scon-3 – E3 ubiquitin ligase complex SCF subunit scon-3 in Neurospora crassa [Q8NK13]

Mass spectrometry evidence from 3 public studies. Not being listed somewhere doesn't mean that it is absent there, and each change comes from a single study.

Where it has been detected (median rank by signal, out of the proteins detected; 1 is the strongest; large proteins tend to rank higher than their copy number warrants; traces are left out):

cultured cells — #790 of 3200 (2 studies, 760 to 830)
mycelium — #1700 of 3600 (1 study)
conidia — #2200 of 3600 (1 study)